Mcm3 – DNA replication licensing factor Mcm3 in Drosophila melanogaster

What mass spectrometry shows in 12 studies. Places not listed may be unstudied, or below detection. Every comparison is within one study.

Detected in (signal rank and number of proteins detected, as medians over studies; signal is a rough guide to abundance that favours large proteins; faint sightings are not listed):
* preblastoderm embryo extract | #160 of 2500 (1 study)
* embryo | #340 of 1600 (1 study)
* S2R+ cells | #570 of 4200 (1 study)
* S2 cells (Drosophila melanogaster with Cricket paralysis virus) | #520 of 1400 (1 study)
* S2 cells | #550 of 1400 (1 study)
* whole body | #1400 of 3100 (1 study)
* prepupa | #2200 of 6900 (1 study)
* larva | #2300 of 5100 (2 studies, 1600 to 3000)

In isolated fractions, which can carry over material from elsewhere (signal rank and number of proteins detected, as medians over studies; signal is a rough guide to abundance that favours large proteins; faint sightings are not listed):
* ovarian somatic cells, chromatin | #61 of 690 (1 study)
* embryo, nucleus | #690 of 3600 (1 study)
* L2-4 cells, final pellet | #670 of 3300 (1 study)
* L2-4 cells, cytoplasm | #900 of 3300 (1 study)
* Kc167 cells, nucleus | #970 of 3600 (1 study)

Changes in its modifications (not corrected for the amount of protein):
* K52 SUMOylation (diGly remnant on lysine) (Q9XYU1): ovaries of adult Drosophila melanogaster, Ni-affinity purified and K-GG enriched | 6xHis-SUMO-TR pull-down vs wild-type control pull-down | quantified only in His-SUMO (n=3)